VPS33A – Vacuolar protein sorting-associated protein 33A, Sus scrofa

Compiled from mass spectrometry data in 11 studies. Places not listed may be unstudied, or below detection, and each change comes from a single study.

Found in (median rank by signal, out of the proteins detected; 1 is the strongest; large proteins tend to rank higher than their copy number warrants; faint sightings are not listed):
  anterior pituitary cells | no. 2800 of 6400 (1 study)
  caudate nucleus | no. 2600 of 5100 (1 study)
  cerebral cortex | no. 2700 of 4600 (1 study)
  lung | no. 3300 of 6100 (1 study)
  lung | no. 2900 of 4600 (1 study)
  pituitary gland | no. 3500 of 6400 (1 study)
  left atrium | no. 3400 of 5200 (1 study)
  right ventricle | no. 3400 of 5000 (1 study)
  endometrium | no. 3400 of 5100 (1 study)
  left ventricle | no. 3400 of 5000 (1 study)
  pancreas | no. 3900 of 6500 (2 studies, 3200 to 4600)
  right atrium | no. 3600 of 5200 (1 study)
  pancreatic ductal organoids | no. 4900 of 8300 (1 study)

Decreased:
  6 months vs 0 months old, large-body Lijiang pigs, in longissimus dorsi muscle of large-body Lijiang pigs: 1.7× (n=3)